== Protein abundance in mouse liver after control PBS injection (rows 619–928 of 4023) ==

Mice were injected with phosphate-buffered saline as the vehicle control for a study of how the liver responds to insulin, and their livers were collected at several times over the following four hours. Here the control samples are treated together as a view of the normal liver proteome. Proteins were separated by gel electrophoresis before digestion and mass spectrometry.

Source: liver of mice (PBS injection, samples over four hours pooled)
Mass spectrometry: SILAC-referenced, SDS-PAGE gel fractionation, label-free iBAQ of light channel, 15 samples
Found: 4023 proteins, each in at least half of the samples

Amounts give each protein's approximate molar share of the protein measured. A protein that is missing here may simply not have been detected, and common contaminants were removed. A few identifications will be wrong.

Xylb (Xylulose kinase) [Q3TNA1]: 220 ppm; Ganab (Neutral alpha-glucosidase AB) [Q8BHN3]: 220 ppm; Igkc (Immunoglobulin kappa constant) [P01837]: 220 ppm; Arf1/Arf2/Arf3 (ADP-ribosylation factor 1) [P84078]: 220 ppm; Cbr4 (3-oxoacyl-[acyl-carrier-protein] reductase) [Q91VT4]: 220 ppm; Fga (Fibrinogen alpha chain) [E9PV24]: 220 ppm; Bcap31 (B-cell receptor-associated protein 31) [Q61335]: 220 ppm; Eif2s3x (Eukaryotic translation initiation factor 2 subunit 3, X-linked) [Q9Z0N1]: 220 ppm; Gys2 (Glycogen [starch] synthase, liver) [Q8VCB3]: 220 ppm; Lcp1 (Plastin-2) [Q61233]: 220 ppm; Cyp2c23 (Cytochrome P450 2C44) [E9Q5K4]: 220 ppm; Anxa2 (Annexin A2) [P07356]: 220 ppm; Psmb7 (Proteasome subunit beta type-7) [P70195]: 220 ppm; Ugt2b37 (UDP-glucuronosyltransferase) [Q8VCN3]: 220 ppm; Rdh16f1 (RDH16 family member 1) [E9Q9P8]: 220 ppm; Coasy (Bifunctional coenzyme A synthase) [Q9DBL7]: 220 ppm; Acox2 (Peroxisomal acyl-coenzyme A oxidase 2) [Q9QXD1]: 220 ppm; Macroh2a1 (Core histone macro-H2A.1) [Q9QZQ8]: 220 ppm.
Picalm (Phosphatidylinositol-binding clathrin assembly protein) [Q7M6Y3]: 220 ppm; Psmd6 (26S proteasome non-ATPase regulatory subunit 6) [Q99JI4]: 210 ppm; Capza2 (F-actin-capping protein subunit alpha-2) [P47754]: 210 ppm; Cycs (Cytochrome c, somatic) [P62897]: 210 ppm; Serpinc1 (Antithrombin-III) [P32261]: 210 ppm; Pmm2 (Phosphomannomutase 2) [Q9Z2M7]: 210 ppm; Lrpprc (Leucine-rich PPR motif-containing protein, mitochondrial) [Q6PB66]: 210 ppm; Atic (Bifunctional purine biosynthesis protein ATIC) [Q9CWJ9]: 210 ppm; Tpmt (Thiopurine S-methyltransferase) [O55060]: 210 ppm; Nit1 (Deaminated glutathione amidase) [Q8VDK1]: 210 ppm; Ndufv2 (NADH dehydrogenase [ubiquinone] flavoprotein 2, mitochondrial) [Q9D6J6]: 210 ppm; Lasp1 (LIM and SH3 domain protein 1) [Q61792]: 210 ppm; Gk (Glycerol kinase) [Q64516]: 210 ppm; Ywhah (14-3-3 protein eta) [P68510]: 210 ppm; Hnrnpl (Heterogeneous nuclear ribonucleoprotein L) [Q8R081]: 210 ppm; St13 (Hsc70-interacting protein) [Q99L47]: 210 ppm; Plpbp (Pyridoxal phosphate homeostasis protein) [Q9Z2Y8]: 210 ppm; Lta4h (Leukotriene A-4 hydrolase) [P24527]: 210 ppm.
Sec22b (Vesicle-trafficking protein SEC22b) [O08547]: 210 ppm; Eif3i (Eukaryotic translation initiation factor 3 subunit I) [Q9QZD9]: 210 ppm; Capzb (F-actin-capping protein subunit beta) [P47757]: 200 ppm; Psmd13 (26S proteasome non-ATPase regulatory subunit 13) [Q9WVJ2]: 200 ppm; Prodh (Proline dehydrogenase 1, mitochondrial) [Q9WU79]: 200 ppm; Stip1 (Stress-induced-phosphoprotein 1) [Q60864]: 200 ppm; Psme2 (Proteasome activator complex subunit 2) [P97372]: 200 ppm; Ctsz (Cathepsin Z) [Q9WUU7]: 200 ppm; Tmed9 (Transmembrane emp24 domain-containing protein 9) [Q99KF1]: 200 ppm; Psmd12 (26S proteasome non-ATPase regulatory subunit 12) [Q9D8W5]: 200 ppm; Gckr (Glucokinase regulatory protein) [Q91X44]: 200 ppm; Rpl15 (Large ribosomal subunit protein eL15) [Q9CZM2]: 200 ppm; Acly (ATP-citrate synthase) [Q91V92]: 200 ppm; Cenpv (Centromere protein V) [Q9CXS4]: 200 ppm; Hspa4 (Heat shock 70 kDa protein 4) [Q61316]: 200 ppm; Tars1 (Threonine--tRNA ligase 1, cytoplasmic) [Q9D0R2]: 200 ppm; Cndp2 (Cytosolic non-specific dipeptidase) [Q9D1A2]: 200 ppm; Fabp1 (Fatty acid-binding protein, liver) [P12710]: 200 ppm.
Rhoa (Transforming protein RhoA) [Q9QUI0]: 200 ppm; Serpina1b (Alpha-1-antitrypsin 1-2) [P22599]: 190 ppm; Sec23a (Protein transport protein Sec23A) [Q01405]: 190 ppm; Acadsb (Short/branched chain specific acyl-CoA dehydrogenase, mitochondrial) [Q9DBL1]: 190 ppm; Psmb5 (Proteasome subunit beta type-5) [O55234]: 190 ppm; Acaa1a (3-ketoacyl-CoA thiolase A, peroxisomal) [Q921H8]: 190 ppm; Hsd17b6 (17-beta-hydroxysteroid dehydrogenase type 6) [Q9R092]: 190 ppm; Asgr2 (Asialoglycoprotein receptor 2) [P24721]: 190 ppm; Anxa4 (Annexin A4) [P97429]: 190 ppm; Gss (Glutathione synthetase) [P51855]: 190 ppm; Txndc5 (Thioredoxin domain-containing protein 5) [Q91W90]: 190 ppm; Pcbp2 (Poly(rC)-binding protein 2) [Q61990]: 190 ppm; Surf4 (Surfeit locus protein 4) [Q64310]: 190 ppm; Mcfd2 (Multiple coagulation factor deficiency protein 2 homolog) [Q8K5B2]: 190 ppm; Eif3k (Eukaryotic translation initiation factor 3 subunit K) [Q9DBZ5]: 190 ppm; Dpyd (Dihydropyrimidine dehydrogenase [NADP(+)]) [Q8CHR6]: 190 ppm; Nars1 (Asparagine--tRNA ligase, cytoplasmic) [Q8BP47]: 190 ppm; Serpina1e (Alpha-1-antitrypsin 1-5) [Q00898]: 190 ppm.
Fdps (Farnesyl pyrophosphate synthase) [Q920E5]: 190 ppm; Rpl29 (Large ribosomal subunit protein eL29) [P47915]: 190 ppm; Lhpp (Phospholysine phosphohistidine inorganic pyrophosphate phosphatase) [Q9D7I5]: 190 ppm; Bsg (Basigin) [P18572]: 180 ppm; Set (Protein SET) [Q9EQU5]: 180 ppm; Caprin1 (Caprin-1) [Q60865]: 180 ppm; Eif4h (Eukaryotic translation initiation factor 4H) [Q9WUK2]: 180 ppm; Txnrd2 (Thioredoxin reductase 2, mitochondrial) [Q9JLT4]: 180 ppm; Psmc3 (26S proteasome regulatory subunit 6A) [O88685]: 180 ppm; Cyp3a13 (Cytochrome P450 3A13) [Q64464]: 180 ppm; Ppp2r1a (Serine/threonine-protein phosphatase 2A 65 kDa regulatory subunit A alpha isoform) [Q76MZ3]: 180 ppm; Ptgr2 (Prostaglandin reductase 2) [Q8VDQ1]: 180 ppm; Atad3a (ATPase family AAA domain-containing protein 3A) [Q925I1]: 180 ppm; Rmdn1 (Regulator of microtubule dynamics protein 1) [Q9DCV4]: 180 ppm; Vapa (Vesicle-associated membrane protein-associated protein A) [Q9WV55]: 180 ppm; Ca5a (Carbonic anhydrase 5A, mitochondrial) [P23589]: 180 ppm; Copz1 (Coatomer subunit zeta-1) [P61924]: 180 ppm; Slc10a1 (Hepatic sodium/bile acid cotransporter) [O08705]: 180 ppm.
Wdr1 (WD repeat-containing protein 1) [O88342]: 180 ppm; Fech (Ferrochelatase, mitochondrial) [P22315]: 180 ppm; Ctsa (Lysosomal protective protein) [P16675]: 180 ppm; Scrn2 (Secernin-2) [Q8VCA8]: 180 ppm; Pzp (Pregnancy zone protein) [Q61838]: 180 ppm; Pgd (6-phosphogluconate dehydrogenase, decarboxylating) [Q9DCD0]: 180 ppm; Etnppl (Ethanolamine-phosphate phospho-lyase) [Q8BWU8]: 180 ppm; Isoc1 (Isochorismatase domain-containing protein 1) [Q91V64]: 180 ppm; Bbox1 (Gamma-butyrobetaine dioxygenase) [Q924Y0]: 170 ppm; Acy1 (Aminoacylase-1) [Q99JW2]: 170 ppm; Prps1 (Ribose-phosphate pyrophosphokinase 1) [Q9D7G0]: 170 ppm; Ola1 (Obg-like ATPase 1) [Q9CZ30]: 170 ppm; Tardbp (TAR DNA-binding protein 43) [Q921F2]: 170 ppm; Ces1c (Carboxylesterase 1C) [P23953]: 170 ppm; Coq8a (Atypical kinase COQ8A, mitochondrial) [Q60936]: 170 ppm; Rmdn3 (Regulator of microtubule dynamics protein 3) [Q3UJU9]: 170 ppm; Rab1b (Ras-related protein Rab-1B) [Q9D1G1]: 170 ppm; Clic4 (Chloride intracellular channel protein 4) [Q9QYB1]: 170 ppm.
Ddx5 (Probable ATP-dependent RNA helicase DDX5) [Q61656]: 170 ppm; Lmna (Prelamin-A/C) [P48678]: 170 ppm; Hpx (Hemopexin) [Q91X72]: 170 ppm; Pcyt2 (Ethanolamine-phosphate cytidylyltransferase) [Q922E4]: 170 ppm; Eif3l (Eukaryotic translation initiation factor 3 subunit L) [Q8QZY1]: 170 ppm; Cyp4a14 (Cytochrome P450 4A14) [O35728]: 170 ppm; Vcl (Vinculin) [Q64727]: 170 ppm; Atp2a2 (Sarcoplasmic/endoplasmic reticulum calcium ATPase 2) [O55143]: 170 ppm; Twf1 (Twinfilin-1) [Q91YR1]: 170 ppm; Ctnna1 (Catenin alpha-1) [P26231]: 170 ppm; Ddx39b (Spliceosome RNA helicase Ddx39b) [Q9Z1N5]: 160 ppm; Pter (N-acetyltaurine hydrolase) [Q60866]: 160 ppm; Dpp3 (Dipeptidyl peptidase 3) [Q99KK7]: 160 ppm; Tubb6 (Tubulin beta-6 chain) [Q922F4]: 160 ppm; Rab2a (Ras-related protein Rab-2A) [P53994]: 160 ppm; Tmed2 (Transmembrane emp24 domain-containing protein 2) [Q9R0Q3]: 160 ppm; Cyp4a10 (Cytochrome P450 4A10) [O88833]: 160 ppm; Psmc1 (26S proteasome regulatory subunit 4) [P62192]: 160 ppm.
Srm (Spermidine synthase) [Q64674]: 160 ppm; Auh (Methylglutaconyl-CoA hydratase, mitochondrial) [Q9JLZ3]: 160 ppm; Ugt1a9 (UDP-glucuronosyltransferase 1A9) [Q62452]: 160 ppm; Ttc39c (Tetratricopeptide repeat protein 39C) [Q8VE09]: 160 ppm; Lamp2 (Lysosome-associated membrane glycoprotein 2) [P17047]: 160 ppm; Ppp1ca (Serine/threonine-protein phosphatase PP1-alpha catalytic subunit) [P62137]: 160 ppm; Tagln2 (Transgelin-2) [Q9WVA4]: 160 ppm; Rtcb (RNA-splicing ligase RtcB homolog) [Q99LF4]: 160 ppm; Timm50 (Mitochondrial import inner membrane translocase subunit TIM50) [Q9D880]: 160 ppm; Psmc2 (26S proteasome regulatory subunit 7) [P46471]: 160 ppm; Aars1 (Alanine--tRNA ligase, cytoplasmic) [Q8BGQ7]: 160 ppm; Pdcd6 (Programmed cell death protein 6) [P12815]: 160 ppm; Tubb2a/Tubb2b (Tubulin beta-2A chain) [Q7TMM9]: 160 ppm; Rac1/Rac3 (Ras-related C3 botulinum toxin substrate 1) [P63001]: 160 ppm; Ddx3y (ATP-dependent RNA helicase DDX3Y) [Q62095]: 160 ppm; Gsr (Glutathione reductase, mitochondrial) [P47791]: 160 ppm; Fkbp4 (Peptidyl-prolyl cis-trans isomerase FKBP4) [P30416]: 150 ppm; Gstm6 (Glutathione S-transferase Mu 6) [O35660]: 150 ppm.
Psmd1 (26S proteasome non-ATPase regulatory subunit 1) [Q3TXS7]: 150 ppm; Psmc6 (26S proteasome regulatory subunit 10B) [P62334]: 150 ppm; Cltc (Clathrin heavy chain 1) [Q68FD5]: 150 ppm; Lactb (Serine beta-lactamase-like protein LACTB, mitochondrial) [Q9EP89]: 150 ppm; Acad9 (Complex I assembly factor ACAD9, mitochondrial) [Q8JZN5]: 150 ppm; Naxd (ATP-dependent (S)-NAD(P)H-hydrate dehydratase) [Q9CZ42]: 150 ppm; Rab10 (Ras-related protein Rab-10) [P61027]: 150 ppm; Dnajc3 (DnaJ homolog subfamily C member 3) [Q91YW3]: 150 ppm; Spcs3 (Signal peptidase complex subunit 3) [Q6ZWQ7]: 150 ppm; Itpa (Inosine triphosphate pyrophosphatase) [Q9D892]: 150 ppm; Urad (2-oxo-4-hydroxy-4-carboxy-5-ureidoimidazoline decarboxylase) [Q283N4]: 150 ppm; Rab18 (Ras-related protein Rab-18) [P35293]: 150 ppm; Oplah (5-oxoprolinase) [Q8K010]: 150 ppm; Farsa (Phenylalanine--tRNA ligase alpha subunit) [Q8C0C7]: 150 ppm; Psmc5 (26S proteasome regulatory subunit 8) [P62196]: 150 ppm; Amt (Aminomethyltransferase, mitochondrial) [Q8CFA2]: 150 ppm; Rab5c (Ras-related protein Rab-5C) [P35278]: 150 ppm; Cyp2j5 (Cytochrome P450 2J5) [O54749]: 150 ppm.
Slco1b2 (Solute carrier organic anion transporter family member 1B2) [Q9JJL3]: 150 ppm; Pura (Transcriptional activator protein Pur-alpha) [P42669]: 150 ppm; Rars1 (Arginine--tRNA ligase, cytoplasmic) [Q9D0I9]: 150 ppm; Anxa7 (Annexin A7) [Q07076]: 150 ppm; Syncrip (Heterogeneous nuclear ribonucleoprotein Q) [Q7TMK9]: 150 ppm; Arcn1 (Coatomer subunit delta) [Q5XJY5]: 150 ppm; Tomm22 (Mitochondrial import receptor subunit TOM22 homolog) [Q9CPQ3]: 150 ppm; Faah (Fatty-acid amide hydrolase 1) [O08914]: 150 ppm; Aspg (60 kDa lysophospholipase) [A0JNU3]: 150 ppm, seen in 14 of 15; Dglucy (D-glutamate cyclase, mitochondrial) [Q8BH86]: 150 ppm; Creg1 (Protein CREG1) [O88668]: 150 ppm; Hnrnpa1 (Heterogeneous nuclear ribonucleoprotein A1) [P49312]: 140 ppm; Psmd3 (26S proteasome non-ATPase regulatory subunit 3) [P14685]: 140 ppm; A1cf (APOBEC1 complementation factor) [Q5YD48]: 140 ppm; Papss2 (Bifunctional 3'-phosphoadenosine 5'-phosphosulfate synthase 2) [O88428]: 140 ppm; Pdzk1 (Na(+)/H(+) exchange regulatory cofactor NHE-RF3) [Q9JIL4]: 140 ppm; Mlycd (Malonyl-CoA decarboxylase, mitochondrial) [Q99J39]: 140 ppm; Copg1 (Coatomer subunit gamma-1) [Q9QZE5]: 140 ppm.
Copb1 (Coatomer subunit beta) [Q9JIF7]: 140 ppm; Psmd4 (26S proteasome non-ATPase regulatory subunit 4) [O35226]: 140 ppm; Dnajb11 (DnaJ homolog subfamily B member 11) [Q99KV1]: 140 ppm; Upb1 (Beta-ureidopropionase) [Q8VC97]: 140 ppm; Thnsl2 (Threonine synthase-like 2) [Q80W22]: 140 ppm; Psmb2 (Proteasome subunit beta type-2) [Q9R1P3]: 140 ppm; Ap2a2 (AP-2 complex subunit alpha-2) [P17427]: 140 ppm; Slco1a1 (Solute carrier organic anion transporter family member 1A1) [Q9QXZ6]: 140 ppm; Dnaja2 (DnaJ homolog subfamily A member 2) [Q9QYJ0]: 140 ppm; Acot12 (Acetyl-coenzyme A thioesterase) [Q9DBK0]: 140 ppm; Serbp1 (SERPINE1 mRNA-binding protein 1) [Q9CY58]: 140 ppm; Pxmp2 (Peroxisomal membrane protein 2) [P42925]: 140 ppm; Ctsh (Pro-cathepsin H) [P49935]: 140 ppm; Dnajc11 (DnaJ homolog subfamily C member 11) [Q5U458]: 140 ppm; Paics (Bifunctional phosphoribosylaminoimidazole carboxylase/phosphoribosylaminoimidazole succinocarboxamide synthetase) [Q9DCL9]: 140 ppm; Lgals9 (Galectin-9) [O08573]: 140 ppm; Lgmn (Legumain) [O89017]: 140 ppm; Ociad1 (OCIA domain-containing protein 1) [Q9CRD0]: 140 ppm.
Pm20d1 (N-fatty-acyl-amino acid synthase/hydrolase PM20D1) [Q8C165]: 140 ppm, seen in 14 of 15; Cyp4v2 (Cytochrome P450 4V2) [Q9DBW0]: 140 ppm; Cand1 (Cullin-associated NEDD8-dissociated protein 1) [Q6ZQ38]: 140 ppm; Scly (Selenocysteine lyase) [Q9JLI6]: 140 ppm; Pcyox1 (Prenylcysteine oxidase 1) [Q9CQF9]: 140 ppm, seen in 14 of 15; Vars1 (Valine--tRNA ligase) [Q9Z1Q9]: 140 ppm; Kars1 (Lysine--tRNA ligase) [Q99MN1]: 140 ppm; Atp6v0d1 (V-type proton ATPase subunit d 1) [P51863]: 140 ppm; H4c1 (Histone H4) [P62806]: 140 ppm; Cap1 (Adenylyl cyclase-associated protein 1) [P40124]: 140 ppm; Myl12b (Myosin regulatory light chain 12B) [Q3THE2]: 140 ppm; Sptan1 (Spectrin alpha chain, non-erythrocytic 1) [P16546]: 140 ppm; Sephs1 (Selenide, water dikinase 1) [Q8BH69]: 140 ppm; Glrx3 (Glutaredoxin-3) [Q9CQM9]: 140 ppm; Rrbp1 (Ribosome-binding protein 1) [Q99PL5]: 140 ppm; Btf3l4 (Transcription factor BTF3 homolog 4) [Q9CQH7]: 130 ppm; Rbbp9 (Serine hydrolase RBBP9) [O88851]: 130 ppm; Pdcd6ip (Programmed cell death 6-interacting protein) [Q9WU78]: 130 ppm.
C3 (Complement C3) [P01027]: 130 ppm; H1-3 (Histone H1.3) [P43277]: 130 ppm; Cyp8b1 (7-alpha-hydroxycholest-4-en-3-one 12-alpha-hydroxylase) [O88962]: 130 ppm; Timm44 (Mitochondrial import inner membrane translocase subunit TIM44) [O35857]: 130 ppm; Eif6 (Eukaryotic translation initiation factor 6) [O55135]: 130 ppm; Mtx1 (Metaxin-1) [P47802]: 130 ppm; Rpl18a (Large ribosomal subunit protein eL20) [P62717]: 130 ppm; Hpgd (15-hydroxyprostaglandin dehydrogenase [NAD(+)]) [Q8VCC1]: 130 ppm; Eif3e (Eukaryotic translation initiation factor 3 subunit E) [P60229]: 130 ppm; Otub1 (Ubiquitin thioesterase OTUB1) [Q7TQI3]: 130 ppm; Hebp1 (Heme-binding protein 1) [Q9R257]: 130 ppm; Farsb (Phenylalanine--tRNA ligase beta subunit) [Q9WUA2]: 130 ppm; Tubb5 (Tubulin beta-5 chain) [P99024]: 130 ppm; Gnb2 (Guanine nucleotide-binding protein G(I)/G(S)/G(T) subunit beta-2) [P62880]: 130 ppm; Ptgr3 (Prostaglandin reductase-3) [Q8BGC4]: 130 ppm; Ppia (Peptidyl-prolyl cis-trans isomerase A) [P17742]: 130 ppm; Nherf1 (Na(+)/H(+) exchange regulatory cofactor NHE-RF1) [P70441]: 130 ppm; Hspa1b/Hspa1a (Heat shock 70 kDa protein 1B) [P17879]: 130 ppm.
Nampt (Nicotinamide phosphoribosyltransferase) [Q99KQ4]: 130 ppm; Slc37a4 (Solute carrier family 37 (glucose-6-phosphate transporter), member 4) [A0A1L1SUI3]: 130 ppm; Ap2b1 (AP-2 complex subunit beta) [Q9DBG3]: 120 ppm; Atp11c (Phospholipid-transporting ATPase 11C) [Q9QZW0]: 120 ppm; Eif3h (Eukaryotic translation initiation factor 3 subunit H) [Q91WK2]: 120 ppm; Strap (Serine-threonine kinase receptor-associated protein) [Q9Z1Z2]: 120 ppm; Lmnb1 (Lamin-B1) [P14733]: 120 ppm; Iigp1 (Interferon-inducible GTPase 1) [Q9QZ85]: 120 ppm; Arpc1b (Actin-related protein 2/3 complex subunit 1B) [Q9WV32]: 120 ppm; Hnrnpab (Heterogeneous nuclear ribonucleoprotein A/B) [Q99020]: 120 ppm; Gsta2 (Glutathione S-transferase A2) [P10648]: 120 ppm; Fus (RNA-binding protein FUS) [P56959]: 120 ppm; Agpat2 (1-acyl-sn-glycerol-3-phosphate acyltransferase beta) [Q8K3K7]: 120 ppm; Ppid (Peptidyl-prolyl cis-trans isomerase D) [Q9CR16]: 120 ppm; Ndufs7 (NADH dehydrogenase [ubiquinone] iron-sulfur protein 7, mitochondrial) [Q9DC70]: 120 ppm; Ufc1 (Ubiquitin-fold modifier-conjugating enzyme 1) [Q9CR09]: 120 ppm; Stard5 (StAR-related lipid transfer protein 5) [Q9EPQ7]: 120 ppm; Ndufa8 (NADH dehydrogenase [ubiquinone] 1 alpha subcomplex subunit 8) [Q9DCJ5]: 120 ppm.
Iyd (Iodotyrosine deiodinase 1) [Q9DCX8]: 120 ppm; Tmed4 (Transmembrane emp24 domain-containing protein 4) [Q8R1V4]: 120 ppm; Arpc3 (Actin-related protein 2/3 complex subunit 3) [Q9JM76]: 120 ppm; Acat2 (Acetyl-CoA acetyltransferase, cytosolic) [Q8CAY6]: 120 ppm; Hnrnpc (Heterogeneous nuclear ribonucleoproteins C1/C2) [Q9Z204]: 120 ppm; Mavs (Mitochondrial antiviral-signaling protein) [Q8VCF0]: 120 ppm; Erp29 (Endoplasmic reticulum resident protein 29) [P57759]: 120 ppm; Actn1 (Alpha-actinin-1) [Q7TPR4]: 120 ppm; Stbd1 (Starch-binding domain-containing protein 1) [Q8C7E7]: 120 ppm; Rsu1 (Ras suppressor protein 1) [Q01730]: 120 ppm; Ccdc47 (PAT complex subunit CCDC47) [Q9D024]: 110 ppm; Igha (Immunoglobulin heavy constant alpha) [A0A0A6YXW6]: 110 ppm; Sec31a (Protein transport protein Sec31A) [Q3UPL0]: 110 ppm; Gstm4 (Glutathione S-transferase Mu 4) [Q8R5I6]: 110 ppm; Arl1 (ADP-ribosylation factor-like protein 1) [P61211]: 110 ppm; Akr1b1 (Aldo-keto reductase family 1 member B1) [P45376]: 110 ppm; Sfpq (Splicing factor, proline- and glutamine-rich) [Q8VIJ6]: 110 ppm; Afmid (Kynurenine formamidase) [Q8K4H1]: 110 ppm.
Rab5b (Ras-related protein Rab-5B) [P61021]: 110 ppm; Etf1 (Eukaryotic peptide chain release factor subunit 1) [Q8BWY3]: 110 ppm; Tubb4a (Tubulin beta-4A chain) [Q9D6F9]: 110 ppm, seen in 14 of 15; Prdx4 (Peroxiredoxin-4) [O08807]: 110 ppm; Clic1 (Chloride intracellular channel protein 1) [Q9Z1Q5]: 110 ppm; Ubqln1 (Ubiquilin-1) [Q8R317]: 110 ppm; Eif3m (Eukaryotic translation initiation factor 3 subunit M) [Q99JX4]: 110 ppm; Sod1 (Superoxide dismutase [Cu-Zn]) [P08228]: 110 ppm; Vps29 (Vacuolar protein sorting-associated protein 29) [Q9QZ88]: 110 ppm; Tmed5 (Transmembrane emp24 domain-containing protein 5) [Q9CXE7]: 110 ppm; Tfg (TFG protein) [Q9Z1A1]: 110 ppm; Btf3 (Transcription factor BTF3) [Q64152]: 110 ppm; Idh3g (Isocitrate dehydrogenase [NAD] subunit gamma 1, mitochondrial) [P70404]: 110 ppm; Atg4b (Cysteine protease ATG4B) [Q8BGE6]: 110 ppm; Erap1 (Endoplasmic reticulum aminopeptidase 1) [Q9EQH2]: 110 ppm; Abce1 (ATP-binding cassette sub-family E member 1) [P61222]: 110 ppm; Vapb (Vesicle-associated membrane protein-associated protein B) [Q9QY76]: 110 ppm; Apeh (Acylamino-acid-releasing enzyme) [Q8R146]: 110 ppm.
Txnrd1 (Thioredoxin reductase 1, cytoplasmic) [Q9JMH6]: 110 ppm; Lyplal1 (Lysophospholipase-like protein 1) [Q3UFF7]: 110 ppm; Fbl (rRNA 2'-O-methyltransferase fibrillarin) [P35550]: 110 ppm; Psmd2 (26S proteasome non-ATPase regulatory subunit 2) [Q8VDM4]: 110 ppm; Skp1 (S-phase kinase-associated protein 1) [Q9WTX5]: 110 ppm; Ddb1 (DNA damage-binding protein 1) [Q3U1J4]: 110 ppm; Eif3d (Eukaryotic translation initiation factor 3 subunit D) [O70194]: 110 ppm; Ap2m1 (AP-2 complex subunit mu) [P84091]: 110 ppm; Apool (MICOS complex subunit Mic27) [Q78IK4]: 110 ppm; Macrod1 (ADP-ribose glycohydrolase MACROD1) [Q922B1]: 110 ppm; Ppt1 (Palmitoyl-protein thioesterase 1) [O88531]: 110 ppm; Pkm (Pyruvate kinase PKM) [P52480]: 110 ppm; Dnaja3 (DnaJ homolog subfamily A member 3, mitochondrial) [Q99M87]: 110 ppm; Nat8f1 (N-acetyltransferase 8F1) [Q9JIZ0]: 100 ppm; Tsfm (Elongation factor Ts, mitochondrial) [Q9CZR8]: 100 ppm; H1-5 (Histone H1.5) [P43276]: 100 ppm; Aox3 (Aldehyde oxidase 3) [G3X982]: 100 ppm; Cers2 (Ceramide synthase 2) [Q924Z4]: 100 ppm.
Elavl1 (ELAV-like protein 1) [P70372]: 100 ppm; Srp72 (Signal recognition particle subunit SRP72) [F8VQC1]: 100 ppm; Naprt (Nicotinate phosphoribosyltransferase) [Q8CC86]: 100 ppm; Crip2 (Cysteine-rich protein 2) [Q9DCT8]: 100 ppm.